Polar metabolites in left ventricle of men with dilated cardiomyopathy compared with male donor hearts

Left ventricular muscle from men who underwent heart transplantation for dilated cardiomyopathy was compared with that of histologically normal male donor hearts not used for transplantation. Dilated cardiomyopathy is a non-ischaemic enlargement and weakening of the ventricle that leads to heart failure. Metabolites were measured with a targeted positive-mode LC-MS/MS panel.

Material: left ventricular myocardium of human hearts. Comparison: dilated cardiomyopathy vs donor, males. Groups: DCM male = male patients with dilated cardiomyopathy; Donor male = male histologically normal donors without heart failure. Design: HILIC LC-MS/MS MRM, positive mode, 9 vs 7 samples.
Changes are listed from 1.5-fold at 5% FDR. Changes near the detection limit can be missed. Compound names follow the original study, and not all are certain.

Of 60 compounds compared, 14 were higher and 3 lower in “DCM male” than in “Donor male”.

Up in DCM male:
Compound	Factor	Consistent replicates
Cystamine	4.2×	9/9
α-Keto-δ-(NG,NG-dimethylguanidino)valeric acid	3.6×	8/9
Cytidine	3.6×	9/9
Cytosine	3.1×	9/9
Ornithine	2.9×	9/9
Citrulline	2.5×	9/9
2'-Deoxycytidine	2.1×	9/9
Adenosine	2.1×	9/9
Tryptophan	2.1×	9/9
Serotonin	2×	9/9
Isoleucine	1.9×	9/9
Cysteamine	1.8×	9/9
Carnosine	1.7×	9/9
Arginine	1.5×	9/9

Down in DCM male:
Molecule	Factor	Consistent replicates
CAR 5:0	10×	9/9
Acetylcholine	1.8×	9/9
Alanine	1.5×	9/9

Ornithine, citrulline and arginine are higher in the failing hearts, pointing to altered arginine metabolism, and cystamine and pyrimidine nucleosides also rise. CAR 5:0 falls about tenfold. Male donor samples gave somewhat lower overall signal, so modest increases need caution.